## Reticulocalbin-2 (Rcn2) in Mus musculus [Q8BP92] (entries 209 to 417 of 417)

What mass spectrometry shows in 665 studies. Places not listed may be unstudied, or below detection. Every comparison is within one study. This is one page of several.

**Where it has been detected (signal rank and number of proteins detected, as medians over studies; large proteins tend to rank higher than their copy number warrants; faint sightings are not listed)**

mammary tumor cells: no. 1600 of 2800 (2 studies, 1500 to 1700)
blastocyst: no. 1900 of 4200 (1 study)
stomach: no. 2700 of 7700 (3 studies, 2100 to 4300)
Purkinje cells: no. 1600 of 2600 (1 study)
glomerulus: no. 2200 of 5100 (4 studies, 1300 to 2900)
thymus: no. 2700 of 7800 (3 studies, 1500 to 2800)
small intestine epithelium: no. 2100 of 4900 (1 study)
corpus callosum: no. 2200 of 5100 (2 studies, 2000 to 2500)
naive CD8+ T cells: no. 2200 of 4700 (2 studies, 1300 to 3000)
adipose tissue: no. 2600 of 6500 (1 study)
C2C12 cells: no. 2500 of 6100 (2 studies, 1900 to 3100)
left atrium: no. 2400 of 5500 (1 study)
immortalized bone marrow-derived macrophages: no. 2200 of 4400 (5 studies, 1600 to 3700)
heart: no. 2300 of 4800 (14 studies, middle half 1900 to 3100)
cytotoxic T cells: no. 2600 of 6600 (5 studies, 2200 to 3200)
preCFU-E bone marrow progenitors: no. 2200 of 4400 (1 study)
cecum: no. 2100 of 4200 (1 study)
blood basophils: no. 2000 of 3700 (1 study)
MPC3 cells: no. 1700 of 2500 (1 study)
kidney: no. 2500 of 5700 (19 studies, middle half 1500 to 3000)
superior mesenteric artery: no. 1700 of 2400 (1 study)
subcutaneous white adipose tissue: no. 2700 of 6100 (3 studies, 1000 to 3000)
dentate gyrus: no. 2100 of 3800 (2 studies, 910 to 3300)
MH22a cells: no. 2700 of 6300 (1 study)
intestinal organoids: no. 2300 of 4600 (1 study)
lymph node T cells: no. 2900 of 7000 (1 study)
pancreas: no. 3000 of 7400 (2 studies, 2500 to 3400)
bone marrow inflammatory monocytes: no. 2900 of 6700 (1 study)
CGR8 cells: no. 2800 of 6000 (1 study)
4-cell embryo: no. 2200 of 3600 (2 studies, 1100 to 3200)
natural killer cells: no. 2500 of 4600 (2 studies, 1700 to 3200)
Th2 cells: no. 3100 of 7200 (2 studies, 2100 to 4100)
heart left ventricle: no. 2300 of 3900 (2 studies, 1600 to 3100)
femur: no. 2900 of 6200 (1 study)
gonadal adipose tissue: no. 3000 of 6400 (1 study)
muscle-tendon junction: no. 2200 of 3400 (1 study)
MII oocytes: no. 2700 of 5200 (3 studies, 860 to 3400)
AML12 cells: no. 2400 of 4100 (3 studies, 1500 to 3500)
naive CD4+ T cells: no. 2500 of 4200 (2 studies, 2300 to 2700)
embryonic stem cells: no. 2900 of 5700 (16 studies, middle half 2300 to 3200)
Paneth cells: no. 2600 of 4600 (1 study)
pluripotent stem cells: no. 3200 of 7000 (1 study)
liver: no. 2900 of 5700 (43 studies, middle half 2200 to 3700)
J774A.1 cells: no. 3000 of 5900 (1 study)
nucleus pulposus: no. 2500 of 4300 (1 study)
large intestine: no. 3300 of 7300 (1 study)
Paneth cells (Mus musculus with Salmonella enterica): no. 2600 of 4600 (1 study)
right ventricle: no. 2800 of 5000 (2 studies, 2600 to 2900)
midbrain: no. 2800 of 5100 (1 study)
splenic red pulp macrophages: no. 3200 of 6400 (1 study)
bone marrow: no. 3000 of 5800 (2 studies, 1800 to 4300)
bone marrow pro/pre-B cells: no. 2600 of 4200 (1 study)
immortalized macrophages: no. 2900 of 4900 (1 study)
activated B cells: no. 3700 of 7800 (2 studies, 3000 to 4400)
embryo: no. 3100 of 5400 (2 studies, 2700 to 3400)
pelvis: no. 3300 of 6100 (1 study)
IMG microglial cells: no. 3700 of 7700 (2 studies, 3100 to 4300)
AML cells: no. 3200 of 5600 (1 study)
forearm bone: no. 3400 of 6400 (1 study)
mammary xenograft tumor (Homo sapiens with Mus musculus): no. 3900 of 8100 (1 study)
left ventricle: no. 3000 of 4900 (3 studies, 2600 to 3300)
brown adipose tissue: no. 3400 of 6000 (4 studies, 1300 to 4800)
BMA3.1A7 cells: no. 3200 of 5500 (1 study)
Hoxb8 progenitor cells: no. 3100 of 4800 (1 study)
late 1-cell embryo: no. 3200 of 5200 (2 studies, 3100 to 3300)
activated CD4+ T cells: no. 3100 of 4600 (2 studies, 3000 to 3100)
small intestine: no. 3500 of 6000 (2 studies, 3400 to 3500)
paw skin: no. 3700 of 6900 (2 studies, 3200 to 4200)
calvaria: no. 3000 of 4600 (1 study)
late 2-cell embryo: no. 3300 of 5200 (2 studies)
kidney tubules: no. 3800 of 6600 (1 study)
marginal zone B cells: no. 3400 of 4900 (1 study)
splenic marginal zone B cells: no. 3400 of 4900 (1 study)
preosteoclasts: no. 3700 of 5600 (1 study)
gastruloids: no. 3800 of 5500 (1 study)
visceral adipose tissue: no. 4800 of 8700 (1 study)
mini-oocytes: no. 4100 of 6000 (1 study)
subcutaneous adipose tissue: no. 5500 of 8700 (1 study)

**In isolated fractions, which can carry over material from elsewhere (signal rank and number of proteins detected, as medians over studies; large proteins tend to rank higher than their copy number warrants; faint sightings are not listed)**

prostate dorsolateral lobe, extracellular matrix: no. 90 of 1200 (1 study)
spinal cord, insoluble fraction: no. 200 of 3800 (1 study)
embryonic fibroblasts, membranes: no. 350 of 3700 (1 study)
brain microvessels, microvascular fragments: no. 560 of 9100 (1 study)
brain, extracellular vesicles: no. 310 of 2100 (3 studies, 220 to 590)
liver, mitochondria: no. 410 of 2700 (1 study)
pancreas, soluble fraction: no. 510 of 4000 (1 study)
cortical neuron soma, soma: no. 620 of 5800 (1 study)
J774 macrophages, light membranes: no. 460 of 3100 (1 study)
neocortex, 80S ribosomes: no. 410 of 2200 (1 study)
embryonic stem cells, mitotic chromosomes: no. 500 of 3100 (1 study)
inferior colliculus, synaptosome-enriched P2 fraction: no. 630 of 4700 (1 study)
retina, membranes: no. 630 of 4200 (1 study)
neocortex, polysomes: no. 440 of 2000 (1 study)
bone marrow-derived dendritic cells, phagosomes: no. 510 of 2300 (1 study)
cortical cultures, culture medium (Mus musculus with Human alphaherpesvirus 1): no. 550 of 2600 (1 study)
small intestinal epithelial cells, membranes: no. 940 of 6400 (1 study)
hippocampus, synaptosomes: no. 670 of 3000 (3 studies, 150 to 2200)
brain, membranes: no. 810 of 4300 (2 studies, 780 to 830)
cortical cultures, culture medium: no. 620 of 2500 (1 study)
skeletal muscle, soluble fraction: no. 710 of 3100 (1 study)
brain and spinal cord, myelin: no. 870 of 4400 (1 study)
cerebral cortex, synaptoneurosomes: no. 1000 of 5500 (2 studies, 680 to 1300)
frontal cortex, synaptosomes: no. 750 of 3000 (1 study)
hippocampus, synaptic membranes: no. 740 of 2900 (1 study)
prefrontal cortex, synaptic membranes: no. 790 of 3100 (1 study)
hippocampus, FACS-sorted mossy fiber synaptosomes: no. 710 of 2400 (1 study)
brain, mitochondria: no. 840 of 3100 (1 study)
brain, nucleus: no. 840 of 3100 (1 study)
cerebellum, synaptic membranes: no. 860 of 3000 (1 study)
astrocytes, culture medium: no. 920 of 3400 (1 study)
C2C12 cells, cytoplasm: no. 1300 of 6900 (1 study)
gonadal white adipocytes, culture medium: no. 1400 of 6900 (1 study)
primary myoblasts, cytoplasm: no. 1000 of 3800 (1 study)
kidney, nuclear extract: no. 1600 of 7200 (1 study)
cortical neuron neurites, neurites: no. 1300 of 4500 (1 study)
bone marrow, membranes: no. 1800 of 8500 (1 study)
lung, nuclear extract: no. 1800 of 7400 (1 study)
striatum, synaptosomes: no. 2000 of 7800 (1 study)

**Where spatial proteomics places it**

endoplasmic reticulum: cortical neurons, primary neurons
endoplasmic reticulum and golgi apparatus: E14TG2a cells

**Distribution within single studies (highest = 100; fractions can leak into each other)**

brain 100, kidney 39, liver 20
lung 100, thymus 96, kidney 81, spleen 48
brain 100, kidney 47, liver 31
brain 100, skeletal muscle 81, subcutaneous white adipose tissue 58, gonadal adipose tissue 56, down to spleen 25
dorsal spinal cord 100, dorsal root ganglion 31, sciatic nerve 22, paw skin 17
fractions of neural stem cells: whole 100, nucleus 89, cytosol 43
fractions of 4T1 cells: motile vesicles 100, 2800 g pellet 25, blebbisomes 23, large extracellular vesicles 11, down to small extracellular vesicles 1

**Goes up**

insulin (10 nM, 6 h) vs untreated, in conditioned serum-free medium of differentiated C2C12 myotubes: 2.1x (n=5)
CD3/CD28 activation for 24 h vs non-stimulated, empty vector, in primary CD4+ T cells from mice transduced with an empty vector: 1.5x (n=4)
neonatal vs normal-hearing adult, in cochleae of male BALB/c mice vs cochleae of adult male BALB/c mice: 2.4x (n=3)
DSS-induced colitis vs healthy control, in colon of adult C57BL/6 mice: 1.5x (n=2)
lysolecithin lesion at 7 dpi vs no injection, in corpus callosum of mice: 2.1x (n=4)
lysolecithin lesion at 14 dpi vs no injection, in corpus callosum of mice: 2x (n=5)
CYLD-deficient vs wild-type, day 3 of reprogramming, in mouse embryonic fibroblasts and early iPSC colonies during reprogramming with Yamanaka factors: 3.7x (n=3)
CYLD-deficient vs wild-type, day 4 of reprogramming, in mouse embryonic fibroblasts and early iPSC colonies during reprogramming with Yamanaka factors: 2.1x (n=3)
serum/LIF steady state vs 2iL ground state, in mouse E14Tg2a embryonic stem cells: 2x (n=3)
Elp3 knockout vs control, both DMSO, in mouse EPP2 pancreatic cancer cells with doxycycline-induced Cas9: 1.7x (n=5)
50 nM rapamycin (40 h) vs DMSO in control cells, in mouse EPP2 pancreatic cancer cells with doxycycline-induced Cas9: 1.6x (n=5)
50 nM rapamycin (40 h) vs DMSO in Ctu1 knockout cells, in mouse EPP2 pancreatic cancer cells with doxycycline-induced Cas9: 1.5x (n=5)
120 h vs 0 h, in mouse embryonic stem cell-derived gastruloids: 1.5x (n=3)
heterozygous Chchd10 mutant knock-in vs wild type, in heart tissue of mice: 1.3x (n=4)
AAV wild-type Rbm20 vs PBS, in wild-type mice, in hearts of mice: 1.4x (n=4)
wild-type Citrobacter rodentium infection vs uninfected, in intestinal epithelial cells isolated from the colon of mice: 1.3x (n=2)
unilateral ureteral obstruction vs sham operation, in kidney of adult mice: 2.8x (n=5)
DEN-induced tumor vs saline-treated liver, in mitochondria isolated from liver of adult C3H/HeJ mice: 7x (n=8)
DEN-induced tumor vs nontumor tissue of DEN-treated mice, in mitochondria isolated from liver of adult C3H/HeJ mice: 7.3x (n=9)
Apc/Smad4 intestinal cancer cachexia vs wild-type littermates, females, in liver of C57BL/6N-background mice: 1.4x (n=2)
CDAHFD vs regular chow, in liver of mice: 1.6x (n=6)
CCl4 vs olive oil control, in liver of male C57BL/6 mice: 1.4x (n=3)
hepatocyte Tsc1 knockout with RagA GTP vs wild type, in livers of adult female mice after 24 h fasting: 1.6x (n=4)
advanced NASH (fibrotic) vs normal, in liver of mice: 1.7x (n=8)
hepatocyte-specific Atg7 knockout vs control, in cytoplasmic fraction of livers from 3-month-old C57BL/6 mice: 5.1x
hepatocyte Atg7 knockout with p62 S351A vs control, in cytoplasmic fraction of livers from 3-month-old C57BL/6 mice: 4.2x
hepatocyte Atg7 knockout with p62 T352A vs control, in cytoplasmic fraction of livers from 3-month-old C57BL/6 mice: 2.8x
IgE and IL-4 vs untreated, in cultured primary mouse mast cells: 1.8x (n=4)
APP NL-G-F knock-in vs wild type, 12 months old, in CD11b-positive microglia isolated from cerebrum of mice: 1.7x (n=3)
4F mini-oocytes (day 21) vs in vivo fully grown oocytes, in oocyte-like cells (mini-oocytes) induced in culture from mouse embryonic stem cells vs fully grown oocytes collected from ovaries of mice: 2.4x (n=3)
beta-cell Atg7 knockout vs littermate control, in islets of Langerhans from young adult mice: 1.6x (n=3)
Ube2h conditional knockout (Vav1-Cre) vs wild type, in sorted blood reticulocytes of mice: 1.6x (n=3)
Maea conditional knockout (Vav1-Cre) vs wild type, in sorted blood reticulocytes of mice: 1.7x (n=2)
rd10 retinal degeneration vs wild type, in retinas of young adult C57BL/6J mice raised in the dark until P28 then in cyclic light: 1.5x (n=6)
Pkp2 conditional knockout vs control, in right ventricle of mice: 1.5x (n=5)
chronic hypoxia vs standard chow diet (normoxia), in right ventricle of adult mice: 1.7x (n=4)
smooth muscle-specific LRP1 knockout vs wild type, in superior mesenteric artery of 14-week-old mice: 3.5x (n=4)

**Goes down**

low-quality vs standard-quality feeder layer, medium at 6 h, in conditioned medium of lethally irradiated mouse 3T3-J2 fibroblast feeder cells: 2.6x (n=3)
8-cell embryo vs 4-cell embryo, in mouse oocytes and preimplantation embryos: 2.8x (n=3)
trametinib plus nintedanib (3 days) vs untreated, in secreted proteins in concentrated culture supernatant of mouse 9091 pancreatic cancer cells: 1.8x (n=3)
activated vs naive, in primary B cells from mouse lymph nodes: 1.6x (n=3)
LPS and IL-4 (24 h) vs naive, in CD19+ B cells sorted from lymph nodes of adult C57BL/6 mice: 1.5x (n=3)
anti-CD40 + IL-4 (40 h) vs naive, in B cells purified from lymph nodes of adult C57BL/6 mice: 2.6x (n=3)
anti-IgM (40 h) vs naive, in B cells purified from lymph nodes of adult C57BL/6 mice: 2.1x (n=3)
anti-IgM + anti-CD40 (40 h) vs naive, in B cells purified from lymph nodes of adult C57BL/6 mice: 2.5x (n=3)
anti-IgM + anti-CD40 + IL-4 (40 h) vs naive, in B cells purified from lymph nodes of adult C57BL/6 mice: 3.5x (n=3)
anti-IgM + IL-4 (40 h) vs naive, in B cells purified from lymph nodes of adult C57BL/6 mice: 3.5x (n=3)
blastocyst vs full-grown oocyte, in blastocysts from C57BL/6J female x PWK/PhJ male mice, cultured in vitro from 8-cell embryos vs full-grown oocytes of C57BL/6J female mice: 2.1x (n=2)
repetitive mild closed head injury with vehicle vs naive uninjured, in brain of adult male C57BL/6 mice: 1.5x (n=4)
day 4 neutrophils vs day 0 progenitors, control cells, in neutrophils differentiated from mouse Hoxb8 cells for 4 days vs mouse Hoxb8 cell-derived progenitors, before differentiation: 2.5x (n=3)
sleep fragmentation vs control, in hypothalamus of adult mice: 1.7x (n=3)
4 weeks vs 1 week of age, in kidney of C57BL/6J mice: 1.8x (n=10)
ethanol vs untreated, in Bbs4 knockout cells, in mouse kidney medullary (KM) cells: 1.8x (n=3)
4 weeks vs 1 week of age, in liver of C57BL/6J mice: 2.1x (n=10)
high-fat diet vs low-fat diet, in liver of mice: 1.6x (n=5)
32 °C vs 37 °C, both in 350 mOsm/l medium, in quiescent primary lung fibroblasts from mice, grown to confluence in culture: 1.3x (n=2)
Ndufs4 knockout vs non-targeting control, in allograft tumors of mouse melanoma cells grown in C57BL/6 mice: 1.4x (n=4)
monocytic MDSC vs TAM, in purified monocytic myeloid-derived suppressor cells differentiated ex vivo from bone marrow of C57BL/6 mice vs ex vivo differentiated bone marrow-derived myeloid cells of C57BL/6 mice cultured in B16F0-MCSF conditioned medium: 10x (n=3)
cerulein-induced acute pancreatitis vs sham, in pancreas of mice: 1.7x (n=6)
24 h 2D culture of primary hepatocytes vs whole liver, in primary hepatocytes isolated from liver of adult male C57BL/6NTac mice and 2D-cultured vs liver of adult male C57BL/6NTac mice: 3.2x (n=8)
human aromatase overexpression (AROM+) vs wild type, in testis of 11-month-old male mice: 1.5x (n=3)

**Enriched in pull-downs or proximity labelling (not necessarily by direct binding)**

anti-EZH2 pull-down vs IgG control, in immunoprecipitates from the cytoplasmic fraction of mouse B16 melanoma cells: quantified only in EZH2 IP (n=3)
PKA phospho-substrate antibody pull-down vs IgG control, in anti-PKA phospho-substrate (RRXS/T) pull-downs from wild-type mouse brain: quantified only in PKA substrate IP (n=4)
wild-type bait pull-down vs control pull-down, in affinity pull-downs from cultured mouse cells: 130x (n=3)
ATG7(2) pull-down vs empty vector pull-down, in anti-FLAG pull-downs from Atg7 knockout mouse embryonic fibroblasts: 2.9x (n=3)
biotin added vs no biotin, after yeast cell uptake, in streptavidin pull-downs from mouse MuTuDC dendritic cells expressing TurboID-IRAP: quantified only in with biotin (n=4)

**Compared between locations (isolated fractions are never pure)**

MoVes vs small EVs, in extracellular vesicles from mouse 4T1 breast cancer cells: 94x higher (n=3)
MoVes vs large EVs, in extracellular vesicles from mouse 4T1 breast cancer cells: 7.7x higher (n=3)
brain capillary fraction vs whole brain lysate, in Mus musculus: 1.6x lower (n=4)
isolated brain endothelial cells vs full brain tissue, in Mus musculus: 2.1x higher (n=4)
GFP-positive interneurons vs GFP-negative cells, both sham, in Mus musculus: 2.7x lower (n=6)
dorsal spinal cord vs dorsal root ganglia, in Mus musculus: 3.2x higher (n=6)
kidney vs brain, in Mus musculus: 2.6x lower (n=2)
kidney vs brain, in Mus musculus: 2.2x lower (n=2)
kidney vs liver, ZT4, in Mus musculus nuclear extract: 2.6x higher (n=3)
kidney vs liver, ZT7, in Mus musculus nuclear extract: 3.6x higher (n=3)
liver vs brain, in Mus musculus: 5x lower (n=2)
liver vs brain, in Mus musculus: 3.3x lower (n=2)
lung vs liver, ZT7, in Mus musculus nuclear extract: 4.8x higher (n=3)
nucleus vs cytosol, in mouse neural stem cells: 1.9x higher (n=4)
pDC vs cDC2, in Mus musculus: 1.6x higher (n=4)
right atrium vs right ventricle, in heart tissue of mice: 1.9x higher (n=3)
thymus vs spleen, in Mus musculus: 1.7x higher (n=3)